== COL5A1 (Collagen alpha-1(V) chain), Homo sapiens (entries 1 to 272 of 544) ==

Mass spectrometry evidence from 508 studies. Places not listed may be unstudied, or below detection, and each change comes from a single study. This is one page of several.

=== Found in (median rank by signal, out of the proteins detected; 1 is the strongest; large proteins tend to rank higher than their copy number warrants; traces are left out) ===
  lens capsule | rank 18 of 680 (2 studies, 8 to 27)
  skull bone marrow | rank 55 of 4300 (1 study)
  vertebral bone | rank 16 of 360 (1 study)
  meninges | rank 56 of 3100 (1 study)
  tooth dentine | rank 11 of 120 (1 study)
  amniotic fluid | rank 64 of 1700 (2 studies, 46 to 81)
  intracranial artery | rank 32 of 420 (1 study)
  bone marrow-derived mesenchymal stromal cells | rank 40 of 650 (1 study)
  olfactory mucosa | rank 120 of 3300 (1 study)
  dentin | rank 22 of 120 (1 study)
  fibroblastic foci | rank 95 of 2000 (2 studies, 69 to 120)
  breast lobules | rank 71 of 900 (1 study)
  metastatic pancreatic ductal adenocarcinoma tumor | rank 210 of 7000 (1 study)
  NP/inner annulus fibrosus | rank 84 of 990 (1 study)
  choroid plexus organoids | rank 210 of 6300 (1 study)
  nucleus pulposus | rank 78 of 830 (1 study)
  inner annulus fibrosus | rank 93 of 970 (1 study)
  thoracic aorta | rank 250 of 6800 (1 study)
  HFFF2 cells | rank 260 of 6700 (1 study)
  mesangial cells | rank 290 of 6800 (1 study)
  breast | rank 240 of 3500 (4 studies, 41 to 380)
  anterior lens capsule | rank 300 of 5500 (1 study)
  SGBS preadipocytes | rank 210 of 2600 (1 study)
  outer annulus fibrosus | rank 180 of 1500 (1 study)
  lentoid bodies | rank 440 of 8700 (1 study)
  chorionic villus | rank 120 of 680 (1 study)
  pancreatic β-like cell spheroids | rank 240 of 2400 (1 study)
  fibroblasts (Homo sapiens with Murine respirovirus) | rank 450 of 7300 (1 study)
  bone marrow stromal stem cells | rank 340 of 3700 (1 study)
  skull | rank 370 of 4200 (2 studies, 100 to 640)
  iPSC-derived skeletal muscle cells | rank 200 of 1200 (1 study)
  cytotrophoblast progenitor cells | rank 340 of 2900 (1 study)
  hepatic stellate cells | rank 510 of 6400 (1 study)
  midbrain organoids | rank 510 of 6300 (1 study)
  carotid atherosclerotic plaque | rank 440 of 4400 (1 study)
  SaOS-2 cells | rank 490 of 5400 (2 studies, 390 to 590)
  left ventricle myocardium | rank 360 of 2800 (1 study)
  kidney tubular epithelial cells | rank 670 of 9200 (1 study)
  mesenchymal stem cells | rank 520 of 4800 (4 studies, 340 to 1200)
  bone marrow mesenchymal stromal cells | rank 520 of 4800 (2 studies, 440 to 600)
  3D bone model | rank 440 of 3300 (1 study)
  skin | rank 450 of 3400 (9 studies, middle half 290 to 730)
  alveolar type 2 epithelial cells | rank 410 of 2600 (1 study)
  pleura | rank 640 of 5500 (1 study)
  aortic smooth muscle cells | rank 630 of 5300 (1 study)
  liver metastasis | rank 730 of 7000 (1 study)
  coronary artery smooth muscle cells | rank 540 of 3600 (2 studies, 490 to 600)
  pancreatic tumor stroma | rank 420 of 1900 (1 study)
  astrocytes (Homo sapiens with Human immunodeficiency virus 1 with Severe acute respiratory syndrome coronavirus 2) | rank 720 of 5600 (1 study)
  colon | rank 670 of 4800 (3 studies, 540 to 1300)
  osteosarcoma cells | rank 840 of 7100 (1 study)
  alveoli | rank 370 of 1400 (1 study)
  heart | rank 660 of 4300 (2 studies, 330 to 980)
  pancreatic tumor | rank 730 of 5100 (4 studies, 330 to 1000)
  BT-549 cells | rank 790 of 5900 (4 studies, 360 to 1900)
  iPSC-derived cardioids | rank 700 of 4600 (1 study)
  HFFF-TERT fibroblasts | rank 860 of 6900 (2 studies, 260 to 1500)
  Hs 578T cells | rank 790 of 5600 (2 studies, 640 to 930)
  bone marrow mesenchymal progenitor cells | rank 620 of 3500 (1 study)
  osteoblasts | rank 900 of 7100 (1 study)
  femoral artery | rank 660 of 3600 (1 study)
  adipose-derived stem cells | rank 610 of 3100 (1 study)
  amnion | rank 510 of 2100 (1 study)
  TIG-3 cells | rank 910 of 6700 (1 study)
  olfactory neuroepithelial cells | rank 610 of 2900 (1 study)
  tumor | rank 890 of 6200 (1 study)
  1BR3-hTERT cells | rank 980 of 7400 (1 study)
  synovial fluid | rank 200 of 310 (1 study)
  astrocytes (Homo sapiens with Severe acute respiratory syndrome coronavirus 2) | rank 870 of 5600 (1 study)
  interventricular septum | rank 870 of 5400 (1 study)
  decidua | rank 510 of 1900 (1 study)
  ovarian carcinoma | rank 790 of 4400 (1 study)
  NCH82 cells | rank 610 of 2600 (1 study)
  articular cartilage | rank 740 of 3800 (2 studies, 74 to 1400)
  epithelium overlying fibroblastic foci | rank 610 of 2500 (1 study)
  valve interstitial cells | rank 1100 of 7600 (1 study)
  HFFF-TERT fibroblasts (Homo sapiens with Vaccinia virus) | rank 1000 of 6900 (2 studies, 330 to 1700)
  bone marrow stromal cells | rank 650 of 2800 (2 studies, 580 to 710)
  C-28/I2 cells | rank 760 of 3800 (1 study)
  trophectoderm stem cells | rank 680 of 3000 (1 study)
  bone marrow mesenchymal stem cells | rank 790 of 4000 (3 studies, 380 to 1100)
  RH36 cells | rank 830 of 4300 (1 study)
  MRC-5 cells | rank 770 of 3600 (2 studies, 500 to 1000)
  synovial membrane | rank 1100 of 7000 (1 study)
  mammary gland | rank 400 of 950 (1 study)
  blood serum | rank 390 of 890 (2 studies, 280 to 500)
  ARPE-19 cells | rank 1200 of 8300 (1 study)
  myoblasts (Homo sapiens with Zika virus) | rank 790 of 3300 (1 study)
  Huh7 xenograft tumor (Homo sapiens with Mus musculus) | rank 910 of 4400 (1 study)
  blood outgrowth endothelial cells | rank 1300 of 8300 (1 study)
  liver endothelial cells | rank 1300 of 8400 (1 study)
  uterosacral ligament | rank 410 of 870 (1 study)
  transplanted colon organoids | rank 950 of 4700 (1 study)
  embryoid bodies | rank 1200 of 7200 (1 study)
  wound fluid | rank 390 of 750 (1 study)
  cardiac organoids | rank 1000 of 5200 (2 studies, 940 to 1100)
  skeletal muscle myotubes | rank 850 of 3400 (2 studies, 780 to 910)
  pancreatic stellate cells | rank 470 of 1000 (1 study)
  sonicate fluid | rank 640 of 1900 (2 studies, 600 to 690)
  subcutaneous adipose tissue | rank 1000 of 4800 (2 studies, 200 to 1900)
  MRC-5 cells (Homo sapiens with Simian adenovirus Y25 with Severe acute respiratory syndrome coronavirus 2) | rank 1100 of 5900 (1 study)
  fibroblasts | rank 1100 of 5700 (6 studies, 360 to 2000)
  dermal fibroblasts | rank 1100 of 5000 (9 studies, middle half 830 to 1900)
  iPSC-derived podocytes | rank 910 of 3400 (1 study)
  cardiac endothelial cells | rank 1400 of 8400 (1 study)
  iPSC-derived cardiac cells | rank 1300 of 6800 (1 study)
  myoblasts | rank 830 of 2700 (2 studies, 820 to 840)
  pancreatic stroma | rank 720 of 2000 (1 study)
  bronchoalveolar lavage fluid (Homo sapiens with Severe acute respiratory syndrome coronavirus 2) | rank 430 of 720 (1 study)
  gastric tumor stroma | rank 630 of 1500 (1 study)
  oral squamous cell carcinoma tissue | rank 670 of 1700 (1 study)
  lung endothelial cells | rank 1500 of 8500 (1 study)
  HFE145 cells | rank 800 of 2400 (1 study)
  mature scar | rank 630 of 1400 (1 study)
  iPSC-derived endothelial cells | rank 1400 of 6700 (1 study)
  fibroblasts (Homo sapiens with Human betaherpesvirus 5) | rank 1400 of 6900 (1 study)
  iPSC-derived myoblasts | rank 1300 of 5700 (1 study)
  cardiac fibroblasts | rank 980 of 3200 (2 studies, 510 to 1400)
  HFFF-TERT fibroblasts (Homo sapiens with Human betaherpesvirus 5) | rank 1500 of 7000 (2 studies, 590 to 2300)
  craniopharyngioma | rank 1300 of 5300 (1 study)
  skeletal muscle | rank 990 of 3100 (8 studies, middle half 770 to 2000)
  BJ fibroblasts | rank 900 of 2500 (1 study)
  myocardium | rank 1400 of 6000 (1 study)
  cerebral organoids | rank 1500 of 6800 (4 studies, 950 to 3400)
  Tig120 fibroblasts | rank 1100 of 3500 (1 study)
  small airway | rank 940 of 2600 (1 study)
  brain endothelial cells | rank 1700 of 8500 (1 study)
  HUVEC | rank 1500 of 6500 (5 studies, 880 to 3500)
  kidney endothelial cells | rank 1700 of 8500 (1 study)
  colorectal adenoma | rank 1400 of 5200 (2 studies, 540 to 2200)
  placenta barrier model | rank 1600 of 7000 (1 study)
  dental pulp stem cells | rank 1300 of 4400 (1 study)
  cultured adipocytes | rank 1500 of 6000 (1 study)
  ERα-CALUX cells | rank 1300 of 4700 (1 study)
  foreskin fibroblasts | rank 1100 of 3000 (3 studies, 240 to 2100)
  aqueous humor | rank 760 of 1500 (2 studies, 530 to 990)
  DAOY cells | rank 1500 of 5900 (2 studies, 1400 to 1600)
  skin fibroblasts | rank 1300 of 4100 (9 studies, middle half 910 to 1800)
  meibomian gland carcinoma cells | rank 1200 of 3800 (1 study)
  bronchoalveolar lavage fluid | rank 760 of 1400 (2 studies, 460 to 1100)
  gastric tumor tissue immune cells | rank 810 of 1600 (1 study)
  endothelial colony forming cells | rank 1900 of 8300 (1 study)
  teratoma | rank 1200 of 3400 (1 study)
  olfactory bulb | rank 1200 of 3300 (1 study)
  HFF cells infected with parasites (Toxoplasma gondii with Homo sapiens) | rank 1300 of 4000 (1 study)
  synovial fibroblasts | rank 1300 of 4100 (2 studies, 670 to 1900)
  thyroid gland | rank 1300 of 4100 (2 studies, 1100 to 1500)
  temporal artery | rank 1300 of 4200 (1 study)
  NCI-H1650 cells | rank 1200 of 3300 (1 study)
  iPSC-derived astrocytes | rank 1700 of 6900 (3 studies, 1400 to 1800)
  placental villi | rank 1200 of 3200 (1 study)
  melanoma | rank 1700 of 6100 (2 studies, 1500 to 1800)
  lymph node perfusate | rank 820 of 1500 (1 study)
  breast tumor | rank 1200 of 3200 (7 studies, 160 to 1600)
  dermal interstitial fluid | rank 780 of 1300 (1 study)
  cardiac microtissue | rank 1300 of 3300 (1 study)
  HFF-1 cells (Homo sapiens with Monkeypox virus) | rank 1200 of 3000 (1 study)
  3D intestinal model | rank 720 of 1100 (1 study)
  left ventricle | rank 1500 of 4300 (3 studies, 440 to 2200)
  H4 cells | rank 1600 of 5100 (1 study)
  epiretinal membrane | rank 760 of 1200 (1 study)
  HFF-1 cells | rank 1600 of 4700 (4 studies, 900 to 4100)
  soleus muscle | rank 1400 of 3600 (1 study)
  giant cell tumor of bone cells | rank 1900 of 7000 (1 study)
  astrocytes | rank 1600 of 4800 (2 studies, 940 to 2200)
  bile duct | rank 1200 of 2800 (2 studies, 90 to 2300)
  LPS141 cells | rank 2100 of 8200 (1 study)
  oral squamous cell carcinoma | rank 1600 of 4600 (1 study)
  cancer-associated fibroblasts | rank 1900 of 6700 (2 studies, 350 to 3500)
  ovarian tumor | rank 2000 of 7300 (3 studies, 1500 to 4000)
  urinary bladder | rank 1600 of 4600 (1 study)
  testicular peritubular cells | rank 1200 of 2600 (2 studies, 670 to 1700)
  lung alveoli | rank 980 of 1700 (1 study)
  HFFF-TERT fibroblasts (Homo sapiens with human cytomegalovirus) | rank 1800 of 5800 (1 study)
  kidney organoids | rank 1500 of 3800 (2 studies, 650 to 2300)
  BJ-5ta cells | rank 1900 of 6400 (1 study)
  menstrual blood-derived mesenchymal stem cells | rank 870 of 1300 (1 study)
  visceral adipose tissue | rank 1200 of 2500 (1 study)
  drain fluid | rank 880 of 1300 (1 study)
  WI-38 cells | rank 1200 of 2500 (1 study)
  myotubes | rank 1300 of 2500 (3 studies, 690 to 3300)
  pancreatic neuroendocrine neoplasm | rank 2100 of 7000 (1 study)
  WPMY-1 cells | rank 1400 of 3100 (1 study)
  aortic endothelial cells | rank 2000 of 6100 (2 studies, 1400 to 2500)
  epidermis of skin equivalent | rank 1600 of 3700 (1 study)
  colorectal tumor | rank 2000 of 6100 (3 studies, 1900 to 4200)
  liver spheroids | rank 2000 of 5900 (1 study)
  SK-OV-3 cells | rank 1800 of 4800 (1 study)
  CD4+CCR6+ T cells | rank 1800 of 5000 (1 study)
  brown adipocytes | rank 1500 of 3100 (1 study)
  naive pluripotent stem cells | rank 1700 of 4300 (1 study)
  skeletal muscle fibers | rank 1400 of 2700 (2 studies, 780 to 2000)
  coronary artery endothelial cells | rank 1700 of 3900 (4 studies, 1400 to 2900)
  SNU-387 cells | rank 2200 of 6300 (2 studies, 1200 to 3200)
  pelvis bone marrow | rank 2100 of 5500 (1 study)
  head and neck squamous cell carcinoma tumor | rank 2700 of 9200 (1 study)
  lung tumor | rank 2100 of 5700 (4 studies, 1400 to 4500)
  A-498 cells | rank 2500 of 7400 (1 study)
  intestine | rank 1400 of 2600 (1 study)
  H226 cells | rank 1600 of 3100 (1 study)
  pancreas | rank 1900 of 4200 (2 studies, 890 to 2900)
  HFF-1 cells (Homo sapiens with Human betaherpesvirus 5) | rank 2100 of 5100 (1 study)
  iPSC-derived cardiomyocytes | rank 2400 of 6500 (3 studies, 580 to 3900)
  1321N1 cells | rank 3100 of 11000 (1 study)
  HFFF2 cells (Homo sapiens with Human betaherpesvirus 5) | rank 2500 of 6800 (1 study)
  liver sinusoidal endothelial cells | rank 2500 of 6800 (1 study)
  stem cell-derived cardiomyocyte aggregates | rank 1900 of 4000 (1 study)
  HPNE cells | rank 2200 of 4900 (1 study)
  embryonic stem cells | rank 3000 of 9000 (1 study)
  IMR-90 cells | rank 2800 of 7500 (1 study)
  U251 cells | rank 2400 of 5400 (1 study)
  diffuse intrinsic pontine glioma cells | rank 1700 of 2600 (1 study)
  occipital artery | rank 2100 of 4200 (1 study)
  pancreatic islets | rank 2500 of 5800 (2 studies, 1500 to 3500)
  spleen | rank 1900 of 3200 (1 study)
  exocrine pancreas parenchyma | rank 1700 of 2500 (1 study)
  U2OS cells | rank 2800 of 7000 (8 studies, middle half 2200 to 4300)
  LM3 cells | rank 2500 of 5300 (1 study)
  placental villi (Homo sapiens with Zika virus) | rank 1900 of 3200 (1 study)
  lung | rank 2300 of 4700 (5 studies, 67 to 4100)
  KGN cells | rank 2200 of 4100 (3 studies, 970 to 3000)
  HLE-B3 cells | rank 2300 of 4600 (1 study)
  aortic valve | rank 2100 of 3800 (1 study)
  U-87 MG cells | rank 1700 of 2500 (1 study)
  OE19 cells | rank 2000 of 3200 (1 study)
  fibroblasts (Homo sapiens with human cytomegalovirus) | rank 2800 of 6600 (1 study)
  GAMG cells | rank 2900 of 7000 (2 studies, 1500 to 4300)
  SK-N-SH cells (Homo sapiens with Severe acute respiratory syndrome coronavirus 2) | rank 2400 of 4600 (1 study)
  OECM-1 cells | rank 2900 of 6700 (1 study)
  MDA-MB-231 cells | rank 2500 of 4900 (8 studies, middle half 1900 to 3200)
  22Rv1 cells | rank 2600 of 5100 (1 study)
  NCI-H1975 cells | rank 3300 of 7900 (1 study)
  NCI-H1568 cells | rank 3200 of 7200 (1 study)
  T47D cells | rank 2600 of 4800 (1 study)
  tonsil | rank 2700 of 5000 (1 study)
  BT-474 cells | rank 2700 of 4800 (1 study)
  exocrine pancreas | rank 3200 of 6700 (1 study)
  AC16 cells | rank 3100 of 6500 (2 studies, 1700 to 4500)
  pancreatic tumor epithelium | rank 2200 of 3200 (1 study)
  kidney tubulointerstitium | rank 3200 of 6800 (1 study)
  proximal tubular epithelial cells | rank 3100 of 6400 (1 study)
  nasal mucosa | rank 2500 of 4000 (1 study)
  HMC3 cells | rank 3600 of 8100 (2 studies, 1700 to 5400)
  cholangiocytes | rank 3400 of 7500 (1 study)
  pericytes (Homo sapiens with Severe acute respiratory syndrome coronavirus 2) | rank 3200 of 6500 (1 study)
  SNU-423 cells | rank 3300 of 6600 (1 study)
  medulloblastoma | rank 3500 of 7700 (2 studies, 3400 to 3700)
  medulloblastoma tumor | rank 3800 of 8300 (1 study)
  colon goblet cells | rank 3400 of 6800 (1 study)
  SK-N-BE(2) cells | rank 3200 of 6000 (1 study)
  pericytes (Homo sapiens with Human immunodeficiency virus 1 with Severe acute respiratory syndrome coronavirus 2) | rank 3400 of 6500 (1 study)
  gastric cancer cell lines | rank 3700 of 7500 (1 study)
  umbilical vein endothelial cells | rank 3200 of 5600 (4 studies, 1100 to 3700)
  liver | rank 3300 of 6100 (5 studies, 1800 to 5400)
  induced pluripotent stem cells | rank 4200 of 9600 (2 studies, 4100 to 4400)
  SUM159PT cells | rank 3400 of 6200 (2 studies, 2100 to 4800)
  pericytes | rank 3600 of 6500 (1 study)
  A549 cells | rank 3600 of 6200 (6 studies, 1700 to 5600)
  vertebra bone marrow | rank 3400 of 5400 (1 study)
  Ewing sarcoma xenograft tumors (Homo sapiens with Mus musculus) | rank 3600 of 5600 (1 study)
  SCaBER cells | rank 3600 of 5400 (1 study)
  iPSC-derived macrophages | rank 4700 of 9100 (1 study)
  LM2 cells | rank 4400 of 7400 (1 study)
  Merkel cell carcinoma xenograft tumor (Homo sapiens with Mus musculus) | rank 5300 of 11000 (1 study)
  SW620 cells | rank 4400 of 7200 (1 study)
  DKFZ-BT66 cells | rank 3900 of 5700 (1 study)
  induced hepatocytes | rank 4000 of 5900 (1 study)
  heart left ventricle | rank 4400 of 6800 (2 studies, 3600 to 5200)
  Ewing sarcoma cells | rank 4600 of 7300 (1 study)
  PEO1 cells | rank 4300 of 6300 (1 study)
  Hep3B2.1-7 cells | rank 4500 of 6600 (1 study)
  MFM223 and MDA-MB-231 cells | rank 4600 of 6900 (1 study)